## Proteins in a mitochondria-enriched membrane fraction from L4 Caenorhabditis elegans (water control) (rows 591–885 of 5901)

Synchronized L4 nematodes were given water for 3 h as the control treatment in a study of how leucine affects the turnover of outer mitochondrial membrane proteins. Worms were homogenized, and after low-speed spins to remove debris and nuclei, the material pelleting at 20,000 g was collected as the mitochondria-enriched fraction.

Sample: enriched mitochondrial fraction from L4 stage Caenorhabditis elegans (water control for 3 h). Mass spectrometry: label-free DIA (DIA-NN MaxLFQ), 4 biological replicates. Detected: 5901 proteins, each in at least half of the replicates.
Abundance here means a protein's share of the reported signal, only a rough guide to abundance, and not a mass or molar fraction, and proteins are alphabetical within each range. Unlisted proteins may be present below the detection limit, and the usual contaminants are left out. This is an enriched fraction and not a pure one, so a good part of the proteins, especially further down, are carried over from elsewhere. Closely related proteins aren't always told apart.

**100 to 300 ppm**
Id,Description
aak-2,5'-AMP-activated protein kinase catalytic subunit alpha-2
AC3.2,UDP-glucuronosyltransferase
acdh-10,"Probable medium-chain specific acyl-CoA dehydrogenase 10, mitochondrial"
acl-1,Putative 1-acyl-sn-glycerol-3-phosphate acyltransferase acl-1
acl-2,Putative 1-acyl-sn-glycerol-3-phosphate acyltransferase acl-2
aco-1,Cytoplasmic aconitate hydratase
aldo-1,Fructose-bisphosphate aldolase 1
alx-1,Apoptosis-linked gene 2-interacting protein X 1
arf-1,ADP-ribosylation factor 1-like 2
arl-1,ADP-ribosylation factor-like protein 1
B0272.4,Uncharacterized protein B0272.4
B0513.3a,60S ribosomal protein L29
baf-1,Barrier-to-autointegration factor 1
C03A3.2,Transmembrane protein 104 homolog
C03G6.15,Cytochrome P450 family
C05D2.8,
C07D8.6,Aldo_ket_red domain-containing protein
C09H10.3,"NADH dehydrogenase [ubiquinone] flavoprotein 1, mitochondrial"
C10H11.3,UDP-glucuronosyltransferase
C11D2.7,PUA domain-containing protein
C14C11.3,Beta-N-acetylhexosaminidase
C14F11.1,Aspartate aminotransferase
C16C10.4,Probable histone deacetylase complex subunit SAP18
C26C6.9,GOLD domain-containing protein
C28H8.3,Uncharacterized helicase C28H8.3
C29F3.1,
C30H6.7a,2-oxoacid_dh domain-containing protein
C34G6.6a,
C35B8.1,Col_cuticle_N domain-containing protein
C35D10.10,Thioredoxin-related transmembrane protein 2 homolog
C36B7.6,
C41G7.9a,
C45B11.3,
C47B2.4,Proteasome subunit beta
C47E12.5c,UBA_e1_C domain-containing protein
C49H3.3,
C54D10.1,glutathione S-transferase
cah-5,Putative carbonic anhydrase 5
cand-1,Cullin-associated NEDD8-dissociated protein 1
cchl-1,Probable holocytochrome-c-type synthase
chch-3,MICOS complex subunit MIC19
chdp-1,Calponin homology domain-containing protein
clu-1,Clustered mitochondria protein homolog
cmd-1,Calmodulin
col-12/col-13,Cuticle collagen 12
col-14,Cuticle collagen 14
copb-2,Probable coatomer subunit beta'
copd-1,Probable coatomer subunit delta
cope-1,Coatomer subunit epsilon
copz-1,Probable coatomer subunit zeta
cox-5A,"Cytochrome c oxidase subunit 5A, mitochondrial"
cox-6A,"Cytochrome c oxidase subunit 6A, mitochondrial"
cpr-6,Cathepsin B-like cysteine proteinase 6
cps-6,"Endonuclease G, mitochondrial"
csnk-1,Casein kinase I gamma
cyn-3,Peptidyl-prolyl cis-trans isomerase 3
cyn-6,Peptidyl-prolyl cis-trans isomerase 6
D2063.3a,
dad-1,Dolichyl-diphosphooligosaccharide--protein glycosyltransferase subunit dad-1
decr-1.1,Uncharacterized oxidoreductase F53C11.3
dhrs-4,Dehydrogenase/reductase SDR family member 4
dif-1,Protein dif-1
dss-1,Probable 26S proteasome complex subunit dss-1
dyn-1,Dynamin
E04F6.5a,Probable acyl-CoA dehydrogenase
elo-3,Putative fatty acid elongase 3
erp-44.2,Endoplasmic reticulum resident protein 44.2
F01F1.15,DUF3456 domain-containing protein
F08F1.7,Transmembrane 9 superfamily member
F14E5.2,Golgi apparatus protein 1 homolog
F17C8.2,Col_cuticle_N domain-containing protein
F18E2.2,
F18H3.3a,Polyadenylate-binding protein
F20D12.1a,Piwi domain-containing protein
F21D5.7,Signal recognition particle 54 kDa protein
F22A3.6a,Lysozyme
F25H5.3b,Pyruvate kinase
F26E4.9,
F27D4.1,"Probable electron transfer flavoprotein subunit alpha, mitochondrial"
F27D4.4,Zinc finger CCCH domain-containing protein 15 homolog
F31D4.9,NADH dehydrogenase [ubiquinone] 1 alpha subcomplex subunit 1
F32A11.1,
F32A5.4,Uncharacterized protein F32A5.4
F37C4.5,Protein F37C4.5
F37F2.2,Probable signal recognition particle 19 kDa protein
F40E10.3,Calsequestrin
F40G9.3,E2 ubiquitin-conjugating enzyme
F42G8.11,MARVEL domain-containing protein
F43D9.3a,
F43E2.7,
F45D3.5,
F45H10.2,Cytochrome b-c1 complex subunit 8
F45H10.4,MARVEL domain-containing protein
F46C5.9,WD_REPEATS_REGION domain-containing protein
F46F11.2,CSD domain-containing protein
F48E8.3,FAD_binding_2 domain-containing protein
F49C12.11,Translation machinery-associated protein 7 homolog
F52B11.3,
F52B11.4,Col_cuticle_N domain-containing protein
F52B5.1a,Anion exchange protein
F52E4.1a,
F52H2.6a,Diminuto-like protein
F53A2.6a,eIF-4F 25 kDa subunit
F54D5.8,J domain-containing protein
F54D8.3a,Aldedh domain-containing protein
F54F11.2a,
F55A4.1,
F56B3.5,
F57C2.5a,Str_synth domain-containing protein
F58A6.1,
F58G4.1,
faah-1,Fatty acid amide hydrolase 1
faah-4,Monoglyceride lipase faah-4
fat-4,Delta(5) fatty acid desaturase fat-4
fgt-1,Facilitated glucose transporter protein 1
fum-1,"Probable fumarate hydratase, mitochondrial"
gcp-2.1,Glutamate carboxypeptidase 2 homolog
gly-4,Polypeptide N-acetylgalactosaminyltransferase 4
gly-5,Polypeptide N-acetylgalactosaminyltransferase 5
gpdh-2,Probable glycerol-3-phosphate dehydrogenase 2
gpx-2,Glutathione peroxidase 2
gsp-2,Serine/threonine-protein phosphatase PP1-beta
gta-1,"Probable 4-aminobutyrate aminotransferase, mitochondrial"
H06H21.3,Eukaryotic translation initiation factor 4C
H34I24.2,
heh-1,Putative protein heh-1
his-71/his-72,Histone H3.3 type 1
hmt-1,Heavy metal tolerance factor 1
hphd-1,"Hydroxyacid-oxoacid transhydrogenase, mitochondrial"
hpo-8,Very-long-chain (3R)-3-hydroxyacyl-CoA dehydratase hpo-8
hsp-110,Heat shock protein 110
icl-1,Bifunctional glyoxylate cycle protein
ife-2,Eukaryotic translation initiation factor 4E-2
ima-3,Importin subunit alpha-3
inx-12,Innexin-12
K03A1.2c,LRRCT domain-containing protein
K04C2.2,
K05B2.5a,MFS domain-containing protein
K07B1.5a,PlsC domain-containing protein
K08D12.1,Proteasome subunit beta
K08H10.1k,
K09H11.1,
K10B3.10a,
K11C4.3d,Spectrin beta chain
K11D9.2a,Calcium-transporting ATPase
K11H12.7,
K12H4.3,Ribosome biogenesis protein BRX1 homolog
kat-1,"Acetyl-CoA acetyltransferase homolog, mitochondrial"
lbp-2,Fatty acid-binding protein homolog 2
let-2,Collagen alpha-2(IV) chain
let-711,CCR4-NOT transcription complex subunit let-711
lpd-7,Pescadillo homolog
lsm-4,Probable U6 snRNA-associated Sm-like protein LSm4
lys-1,Lysozyme-like protein 1
lys-2,Lysozyme-like protein 2
M01E11.5,CSD domain-containing protein
M02F4.8b,
M110.4a,MIF4G domain-containing protein
M88.5e,
mans-2,"Mannosyl-oligosaccharide 1,2-alpha-mannosidase mans-2"
mig-6,Papilin
moma-1,MICOS complex subunit MIC27
mrp-5,Multidrug resistance-associated protein 5
mthf-1,Probable methylenetetrahydrofolate reductase (NADPH)
mtss-1,"Single-stranded DNA-binding protein, mitochondrial"
myo-3,Myosin-3
npp-25,Transmembrane protein 33 homolog
nsun-1,26S rRNA (cytosine-C(5))-methyltransferase nsun-1
oatr-1,"Probable ornithine aminotransferase, mitochondrial"
odr-8,Ufm1-specific protease
ost-1,SPARC
pas-1,Proteasome subunit alpha type-6
pas-3,Proteasome subunit alpha type-4
pas-4,Proteasome subunit alpha type-7
pas-5,Proteasome subunit alpha type-5
pat-4,Integrin-linked protein kinase homolog pat-4
pbs-4,Proteasome subunit beta type-2
pbs-5,Proteasome subunit pbs-5
pbs-6,Proteasome subunit beta type-1
pcca-1,"Propionyl-CoA carboxylase alpha chain, mitochondrial"
pcyt-1,Putative choline-phosphate cytidylyltransferase
pfn-2,Profilin-2
pgam-5,"Serine/threonine-protein phosphatase Pgam5, mitochondrial"
pgp-3,Multidrug resistance protein pgp-3
prp-8,Pre-mRNA-splicing factor 8 homolog
R03E1.2,
R05C11.3,Calcium-transporting ATPase
R05D11.5,Transmembrane protein 208
R05D3.9/R05D3.10,Uncharacterized protein R05D3.9
R05F9.12,P-type domain-containing protein
R07H5.1,Peroxisomal membrane protein PEX14
R11H6.1,M20_dimer domain-containing protein
R13A1.2c,
R148.3a,
R166.2,
R186.3,Signal recognition particle receptor subunit beta
rab-18,Ras-related protein Rab-18
rer-1,Protein RER1 homolog
rnp-4,RNA-binding protein rnp-4
rpn-11,26S proteasome non-ATPase regulatory subunit 14
rpn-13,Proteasomal ubiquitin receptor ADRM1 homolog
rpn-2,26S proteasome non-ATPase regulatory subunit 1
rpn-3,26S proteasome non-ATPase regulatory subunit 3
rpn-6.1,Probable 26S proteasome regulatory subunit rpn-6.1
rps-15,Small ribosomal subunit protein uS19
rpt-1,26S proteasome regulatory subunit 7
rpt-3,Probable 26S proteasome regulatory subunit 6B
rpt-5,26S protease regulatory subunit 6A
rsp-2,"Probable splicing factor, arginine/serine-rich 2"
rsp-6,"Probable splicing factor, arginine/serine-rich 6"
sams-3,Probable S-adenosylmethionine synthase 3
sel-11,E3 ubiquitin-protein ligase hrd-1
selt-1.1,Thioredoxin reductase-like selenoprotein T homolog selt-1.1
skat-1,Probable amino acid transporter skat-1
smo-1,Small ubiquitin-related modifier
snr-1,Small nuclear ribonucleoprotein Sm D3
snr-3,Probable small nuclear ribonucleoprotein Sm D1
snr-6,Probable small nuclear ribonucleoprotein E
sod-1,Superoxide dismutase [Cu-Zn]
sod-2,"Superoxide dismutase [Mn] 1, mitochondrial"
spg-7,AFG3-like protein spg-7
spl-1,Sphingosine-1-phosphate lyase
sptl-2,Serine palmitoyltransferase 2
sptl-3,Serine palmitoyltransferase 3
srpa-68,Signal recognition particle subunit SRP68
srpa-72,Signal recognition particle subunit SRP72
sup-1,Protein SUP-1
T04A8.6,RRM domain-containing protein
T05A7.4,
T05G5.10b,Eukaryotic translation initiation factor 5A
T06D8.8,26S proteasome non-ATPase regulatory subunit 13
T08B1.3,Aldehyde dehydrogenase
T08G11.1a,
T12B3.3,GP-PDE domain-containing protein
T12D8.2,RRM domain-containing protein
T12D8.8,STI1 domain-containing protein
T13H5.8,Cleft lip and palate transmembrane protein 1-like protein
T16G1.9,Ankyrin_rpt-contain_dom domain-containing protein
T18H9.2,Peptidase A1 domain-containing protein
T19A5.1,
T19H12.1a,Glucuronosyltransferase
T20B12.7,Anamorsin homolog
T21H3.1a,Lipase_3 domain-containing protein
T22D1.9,26S proteasome non-ATPase regulatory subunit 2
T22F3.3a,"Alpha-1,4 glucan phosphorylase"
T24H7.2,
T25G12.7,Rhodanese domain-containing protein
tars-1,"Threonine--tRNA ligase, cytoplasmic"
tiar-1,Cytotoxic granule-associated RNA binding protein tiar-1
tomm-70,Mitochondrial import receptor subunit tomm-70
tpp-2,Tripeptidyl-peptidase 2
uev-1,Ubiquitin-conjugating enzyme E2 variant 1
ugt-58,Putative UDP-glucuronosyltransferase ugt-58
unc-116,Kinesin heavy chain
unc-32,V-type proton ATPase 116 kDa subunit a 1
VC5.3a,
vha-4,V-type proton ATPase 21 kDa proteolipid subunit c''
W05H9.1b,
W08F4.3,Sigma non-opioid intracellular receptor 1
W09C5.1,Ribosome biogenesis protein NSA2 homolog
Y116A8C.35a,
Y18D10A.19,Peptidylprolyl isomerase
Y24D9A.8a,Transaldolase
Y32G9A.8a,Ig-like domain-containing protein
Y40B10A.1b,FABP domain-containing protein
Y41D4A.4a,Transmembrane 9 superfamily member
Y41E3.2,Col_cuticle_N domain-containing protein
Y42H9AR.1,GRASP55_65 domain-containing protein
Y43F8C.7,ER membrane protein complex subunit 10
Y46G5A.21,PlsC domain-containing protein
Y48A6B.3,Putative H/ACA ribonucleoprotein complex subunit 2-like protein
Y49C4A.8a,Glucuronosyltransferase
Y50D7A.4,
Y54E10A.10,Ribosome production factor 2 homolog
Y54E5A.5,
Y57G11C.13,
Y66H1B.2a,C. elegans filamin (fln-1a full length isoform)
Y67D2.3,
Y67D8C.10b,Calcium-transporting ATPase
Y69A2AR.3,"NADH dehydrogenase [ubiquinone] flavoprotein 3, mitochondrial"
Y71H2AM.13,COesterase domain-containing protein
Y71H2B.10,AP complex subunit beta
Y73B6BL.24,Putative acid phosphatase 6
Y92H12BL.1,Threonylcarbamoyladenosine tRNA methylthiotransferase
ZC443.6,UDP-glucuronosyltransferase
ZC455.10,Peptidylprolyl isomerase
ZK1025.3,Methyltransf_21 domain-containing protein
ZK265.2,Col_cuticle_N domain-containing protein
ZK512.2,Probable ATP-dependent RNA helicase DDX55 homolog
ZK550.6,Probable phytanoyl-CoA dioxygenase
ZK6.10a,
ZK6.11a,
ZK616.6a,ER membrane protein complex subunit 4
ZK858.6a,Transmembrane 9 superfamily member
ZK899.2,